# Danio rerio Ethanolamine-phosphate phospho-lyase (etnppl)

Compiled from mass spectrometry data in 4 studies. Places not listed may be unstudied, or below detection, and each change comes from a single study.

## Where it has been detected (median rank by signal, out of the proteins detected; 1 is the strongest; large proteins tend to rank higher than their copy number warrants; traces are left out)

• liver: no. 500 of 5200 (1 study)
• larva: no. 1900 of 3500 (2 studies, 660 to 3200)
• larval trunk: no. 3200 of 6800 (1 study)